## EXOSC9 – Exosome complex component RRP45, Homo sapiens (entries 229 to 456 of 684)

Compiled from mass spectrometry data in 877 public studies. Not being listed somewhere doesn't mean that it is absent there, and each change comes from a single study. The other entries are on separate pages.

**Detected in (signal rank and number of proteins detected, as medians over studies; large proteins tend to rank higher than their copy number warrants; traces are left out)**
  soleus muscle | #2500 of 5800 (1 study)
  SCC13 cells | #2200 of 4400 (1 study)
  foreskin fibroblasts | #2800 of 7200 (1 study)
  cortical organoids | #1900 of 3400 (1 study)
  LS174T cells | #2300 of 4700 (2 studies, 2000 to 2600)
  MM.1S cells | #2500 of 5900 (7 studies, 1300 to 3100)
  BT-474 cells | #2500 of 5800 (4 studies, 2100 to 3600)
  NBL-S cells | #2100 of 3900 (1 study)
  SW48 cells | #1900 of 3400 (1 study)
  triple-negative breast cancer cells | #1600 of 2300 (1 study)
  SiHa cells (Homo sapiens with Human papillomavirus type 16) | #2100 of 3900 (1 study)
  CHLA-266 cells | #1700 of 2700 (1 study)
  naive T cells | #2500 of 5400 (1 study)
  cancer-associated fibroblasts | #2700 of 6700 (2 studies, 2500 to 3000)
  tumor pericytes | #2500 of 5600 (1 study)
  ERα-CALUX cells | #2300 of 4700 (1 study)
  SK-MEL-28 cells | #3500 of 11000 (1 study)
  CaOV3 cells | #2400 of 5000 (1 study)
  stem cell-derived islets | #2300 of 4700 (1 study)
  aortic endothelial cells | #3100 of 8600 (1 study)
  GAMG cells | #2800 of 7000 (2 studies, 2600 to 3100)
  ovarian clear cell carcinoma cells | #2600 of 6100 (1 study)
  neuroblastoma cells | #2100 of 3800 (1 study)
  CCRF-CEM cells | #2000 of 3600 (1 study)
  medulloblastoma | #3000 of 7700 (2 studies, 2800 to 3200)
  HaCaT cells | #3100 of 8400 (3 studies, 1400 to 3200)
  peripheral blood AML blasts | #2500 of 5500 (1 study)
  luminal progenitor cells | #2600 of 5800 (1 study)
  CuFi-5 cells | #2100 of 3700 (1 study)
  SK-OV-3 cells | #2400 of 4900 (2 studies, 2100 to 2700)
  tonsil | #2400 of 5000 (1 study)
  telencephalic organoids | #2600 of 5900 (1 study)
  JJN-3 cells | #3200 of 8400 (1 study)
  KG-1 cells | #2700 of 6000 (1 study)
  HPAF-II cells | #2400 of 4900 (1 study)
  iPSC-derived cardiac cells | #2900 of 6800 (1 study)
  iPSC-derived dopaminergic neurons | #3200 of 8800 (1 study)
  RC-K8 cells | #3100 of 7800 (1 study)
  U937 cells | #2500 of 5400 (6 studies, 2000 to 3100)
  memory T cells | #2600 of 5500 (1 study)
  fibroblasts (Homo sapiens with Human betaherpesvirus 5) | #2900 of 6900 (1 study)
  A549 cells (Homo sapiens with Severe acute respiratory syndrome coronavirus 2) | #2300 of 4500 (3 studies, 1900 to 2600)
  HEK293A cells | #2300 of 4400 (1 study)
  PL-21 cells | #2700 of 5700 (1 study)
  PLB-985 cells | #2700 of 5900 (1 study)
  A1847 cells | #2300 of 4400 (1 study)
  endothelial cells | #2300 of 4300 (1 study)
  iPSC-derived podocytes | #2000 of 3400 (1 study)
  trophoblast stem cells | #2500 of 5200 (2 studies, 2400 to 2600)
  NCI-H1568 cells | #3000 of 7200 (1 study)
  liver sinusoidal endothelial cells | #2900 of 6800 (1 study)
  SD-1 cells | #2700 of 5700 (1 study)
  MNT-1 cells | #2700 of 5800 (2 studies, 1700 to 3600)
  A549-ACE2 cells | #2700 of 5700 (3 studies, 1600 to 2800)
  induced neurons | #2900 of 6800 (4 studies, 1600 to 3800)
  KURAMOCHI cells | #2500 of 5100 (1 study)
  A431/CCKBR cells | #2100 of 3500 (1 study)
  EOL-1 cells | #2700 of 5900 (1 study)
  cultured adipocytes | #2800 of 6000 (1 study)
  HFF-1 cells | #3000 of 7200 (2 studies, 2400 to 3700)
  NCI-H2030 cells | #2700 of 5600 (2 studies, 2400 to 3000)
  K029A cells | #2900 of 6600 (1 study)
  H4 neuroglioma cells | #2100 of 3500 (1 study)
  HCC1937 cells | #2300 of 4100 (1 study)
  cerebral organoids | #2900 of 6500 (6 studies, 2100 to 4500)
  Patu-T cells | #1900 of 2800 (1 study)
  skin organoid epidermis | #3000 of 7100 (1 study)
  MDA-MB-415 cells | #2300 of 4000 (1 study)
  proximal tubular epithelial cells | #2900 of 6400 (1 study)
  Caco-2 cells (Homo sapiens with Severe acute respiratory syndrome coronavirus 2) | #2600 of 5200 (3 studies, 2100 to 3300)
  cardiac organoids | #2500 of 5000 (2 studies, 930 to 4200)
  SK-N-SH cells | #2100 of 3300 (1 study)
  Hep3B2.1-7 cells | #2900 of 6600 (1 study)
  leukemic stem/progenitor cells | #3200 of 7800 (1 study)
  CD34+ hematopoietic stem/progenitor cells | #3000 of 7000 (1 study)
  OKF6/TERT1 cells | #2300 of 4100 (1 study)
  HSC-6 cells | #2100 of 3200 (1 study)
  92-1 cells | #2000 of 2900 (1 study)
  glioblastoma stem cells | #2100 of 3400 (1 study)
  lung microvascular endothelial cells | #2500 of 4600 (1 study)
  IMR-32 cells | #2000 of 3200 (1 study)
  SK-N-SH cells (Homo sapiens with Japanese encephalitis virus) | #2100 of 3200 (1 study)
  CD34+ bone marrow cells | #2300 of 4100 (1 study)
  NT2-D1 cells | #2500 of 4800 (1 study)
  SeAx cells | #2200 of 3500 (1 study)
  GP2d cells | #2900 of 6200 (1 study)
  T-ALL cells | #3200 of 7500 (1 study)
  MOLT-16 cells | #2100 of 3400 (1 study)
  metastatic pancreatic ductal adenocarcinoma tumor | #3100 of 7000 (1 study)
  SCC-25 cells | #2100 of 3300 (1 study)
  WM239A cells | #3100 of 7200 (1 study)
  A549-ACE2 cells (Homo sapiens with Severe acute respiratory syndrome coronavirus 2) | #2800 of 5700 (3 studies, 1600 to 2900)
  colon organoids | #3200 of 7500 (1 study)
  BT-20 cells | #2900 of 6000 (2 studies, 2600 to 3200)
  OCI-AML3 cells | #2400 of 4300 (3 studies, 2200 to 3300)
  THP-1 macrophages | #2600 of 4900 (5 studies, 2200 to 3000)
  RS4;11 cells | #2800 of 5800 (1 study)
  HUVEC | #3200 of 7500 (4 studies, 1300 to 4100)
  Ishikawa cells | #2700 of 5400 (2 studies, 2600 to 2900)
  MDA-MB-468 cells | #2900 of 6200 (4 studies, 1800 to 3200)
  Mono-Mac-6 cells | #2900 of 6000 (1 study)
  HEL92.1.7 cells | #2900 of 5800 (1 study)
  diffuse intrinsic pontine glioma cells | #2300 of 3800 (1 study)
  intermediate monocytes | #2400 of 4100 (1 study)
  fibroblasts (Homo sapiens with Murine respirovirus) | #3200 of 7300 (1 study)
  pancreatic islets | #2900 of 5800 (2 studies, 2300 to 3400)
  HepAD38 cells | #2500 of 4400 (1 study)
  SK-N-SH cells (Homo sapiens with West Nile virus) | #2100 of 3200 (1 study)
  iPSC-derived microglia | #3100 of 6700 (2 studies, 3000 to 3200)
  cardiac endothelial cells | #3500 of 8400 (1 study)
  T47D cells | #2700 of 5200 (6 studies, 1600 to 4700)
  PC-3 cells | #3000 of 6400 (9 studies, middle half 2600 to 3200)
  acute myeloid leukemia cells | #2500 of 4300 (1 study)
  iPSC-derived neurons | #3100 of 6900 (5 studies, 1600 to 4400)
  giant cell tumor of bone cells | #3200 of 7000 (1 study)
  NCI-H23 cells | #2800 of 5400 (2 studies, 1600 to 4000)
  451Lu cells | #2400 of 4000 (1 study)
  HPB-ALL cells | #2200 of 3200 (1 study)
  A549-ACE2 cells (Homo sapiens with Severe acute respiratory syndrome-related coronavirus) | #2900 of 5700 (1 study)
  blastocyst | #2900 of 5800 (1 study)
  SET-2 cells | #3000 of 5900 (1 study)
  brain endothelial cells | #3500 of 8500 (1 study)
  UT-7 cells | #3000 of 5900 (1 study)
  Hs 578T cells | #2900 of 5800 (1 study)
  pancreatic tumor | #3500 of 8200 (2 studies, 3100 to 4000)
  NCI-H929 cells | #3600 of 8500 (1 study)
  naive pluripotent stem cells | #2500 of 4300 (1 study)
  Expi293F cells | #2300 of 3400 (1 study)
  OE33 cells | #2600 of 4600 (2 studies, 2400 to 2800)
  iPSC-derived astrocytes | #3200 of 6900 (3 studies, 2900 to 3400)
  kidney organoids | #2300 of 3500 (1 study)
  dermal microvascular endothelial cells | #3200 of 6700 (2 studies, 2600 to 3700)
  HPAC cells | #3100 of 6100 (1 study)
  BT-549 cells | #2700 of 4800 (3 studies, 1500 to 4700)
  peripheral blood mononuclear cells | #3000 of 5900 (3 studies, 1200 to 3700)
  exocrine pancreas | #3200 of 6700 (1 study)
  osteosarcoma cells | #3300 of 7100 (1 study)
  ML-2 cells | #3000 of 5800 (1 study)
  skin fibroblasts | #2600 of 4500 (5 studies, 960 to 5100)
  low-density neutrophils | #2200 of 3200 (1 study)
  skin tumor | #3200 of 6500 (1 study)
  A549-hACE2 cells | #3200 of 6700 (1 study)
  NLF cells | #2400 of 3600 (1 study)
  Huh7 cells (Homo sapiens with MERS coronavirus) | #3300 of 6900 (1 study)
  Ewing sarcoma cells | #3400 of 7300 (1 study)
  HBEC3-KT cells | #2700 of 4600 (1 study)
  SNU-423 cells | #3200 of 6600 (1 study)
  Capan-2 cells | #2800 of 4900 (1 study)
  RPE1 cells | #2700 of 4600 (3 studies, 2100 to 3700)
  C-28/I2 cells | #2500 of 3800 (1 study)
  AC16 cells (Homo sapiens with Severe acute respiratory syndrome coronavirus 2) | #2600 of 4400 (1 study)
  ALL-SIL cells | #2300 of 3300 (1 study)
  kidney tubular epithelial cells | #3800 of 9200 (1 study)
  fibroblasts | #3300 of 6800 (5 studies, 1100 to 3900)
  A549-hACE2 cells (Homo sapiens with Severe acute respiratory syndrome coronavirus 2) | #3300 of 6700 (1 study)
  SK-BR-3 cells | #3000 of 5700 (2 studies, 3000 to 3100)
  umbilical vein endothelial cells | #3000 of 5600 (4 studies, 2000 to 3500)
  COR-L24 cells | #3700 of 8500 (1 study)
  organotypic epidermis | #3300 of 6700 (1 study)
  N/TERT keratinocytes | #2800 of 4700 (1 study)
  patient-derived glioblastoma cells | #2600 of 4100 (1 study)
  AsPC-1 cells | #3300 of 6700 (1 study)
  SW480 and SW620 cells | #2500 of 3700 (1 study)
  CD4+ CAR-T cells | #2900 of 5100 (1 study)
  pancreatic stellate cells | #2600 of 4200 (1 study)
  mammary xenograft tumor (Homo sapiens with Mus musculus) | #3700 of 8100 (1 study)
  MM6 cells | #3100 of 5900 (1 study)
  TEX cells | #3400 of 6800 (1 study)
  lung endothelial cells | #3800 of 8500 (1 study)
  colorectal adenoma | #3000 of 5200 (2 studies, 2700 to 3200)
  EBC-1 cells | #3500 of 7100 (1 study)
  MAST109 cells | #3900 of 8700 (1 study)
  limbal epithelial stem cells | #2700 of 4100 (1 study)
  iPSC-derived endothelial cells | #3400 of 6700 (1 study)
  HEL cells | #3100 of 5500 (1 study)
  MRC-5 cells | #2900 of 4700 (2 studies, 2200 to 3500)
  iPSC-derived retinal pigment epithelium | #3600 of 7600 (1 study)
  bone marrow mesenchymal stem cells | #3100 of 5500 (2 studies, 2600 to 3600)
  bladder cancer cell lines | #2900 of 4900 (1 study)
  granulosa cells | #3200 of 5700 (1 study)
  DAOY cells | #3200 of 5900 (2 studies, 2100 to 4400)
  OECM-1 cells | #3400 of 6700 (1 study)
  keratinocytes | #2700 of 4100 (2 studies, 2600 to 2800)
  HPNE cells | #3000 of 4900 (1 study)
  HaCaT cells (Homo sapiens with Human alphaherpesvirus 1) | #3200 of 5800 (1 study)
  liver endothelial cells | #3900 of 8400 (1 study)
  LOUCY cells | #2500 of 3600 (1 study)
  colorectal cancer organoids | #3400 of 6300 (2 studies, 2400 to 4300)
  A-498 cells | #3700 of 7400 (1 study)
  endothelial colony forming cells | #3900 of 8300 (1 study)
  Calu-3 cells | #3700 of 7400 (2 studies, 3500 to 3900)
  pleura | #3200 of 5500 (1 study)
  HFFF-TERT fibroblasts (Homo sapiens with Human betaherpesvirus 5) | #3600 of 7000 (2 studies, 3400 to 3800)
  breast | #3500 of 6600 (2 studies, 2200 to 4800)
  colorectal tumor | #3900 of 8000 (2 studies, 3100 to 4700)
  ovarian tumor | #3700 of 7300 (3 studies, 3700 to 4300)
  liver | #3500 of 6300 (2 studies, 3300 to 3700)
  Mast97 cells | #4100 of 8700 (1 study)
  kidney endothelial cells | #4000 of 8500 (1 study)
  PNT1A cells | #3200 of 5300 (1 study)
  143B cells | #2900 of 4500 (1 study)
  BT40 cells | #3000 of 4600 (1 study)
  HFFF-TERT fibroblasts (Homo sapiens with human cytomegalovirus) | #3400 of 5800 (1 study)
  MRC-5 cells (Homo sapiens with Simian adenovirus Y25 with Severe acute respiratory syndrome coronavirus 2) | #3400 of 5900 (1 study)
  gingival fibroblasts (Homo sapiens with Human alphaherpesvirus 1) | #3200 of 5200 (1 study)
  dermal fibroblasts | #3500 of 6200 (4 studies, 2000 to 3800)
  HFF-1 cells (Homo sapiens with Human betaherpesvirus 5) | #3200 of 5100 (1 study)
  OCI-Ly1 cells | #4000 of 7900 (1 study)
  TT cells | #4000 of 8100 (1 study)
  iPSC-derived macrophages | #3800 of 7200 (2 studies, 3000 to 4600)
  ME-1 cells | #3400 of 5800 (1 study)
  blood neutrophils | #3200 of 5000 (1 study)
  jejunal enteroids | #3700 of 6700 (1 study)
  SNU-387 cells | #3600 of 6300 (2 studies, 3100 to 4000)
  blood outgrowth endothelial cells | #4100 of 8300 (1 study)
  liver metastasis | #3800 of 7000 (1 study)
  lung | #4200 of 8800 (3 studies, 3000 to 4900)
  Calu-3 cells (Homo sapiens with Severe acute respiratory syndrome coronavirus 2) | #3900 of 7400 (3 studies, 3700 to 4000)
  Panc 10.05 cells | #3400 of 5500 (1 study)
  myotubes | #3200 of 4800 (1 study)
  SW1990 cells | #3800 of 7000 (1 study)
  skin | #3300 of 5200 (3 studies, 3200 to 3600)
  bone marrow plasma cells | #3600 of 5900 (1 study)
  anterior lens capsule | #3400 of 5500 (1 study)
  RCC4 cells | #3700 of 6300 (1 study)
  KMS-34 cells | #3200 of 4700 (1 study)
  neutrophils | #3300 of 5000 (1 study)
  placenta barrier model | #3900 of 7000 (1 study)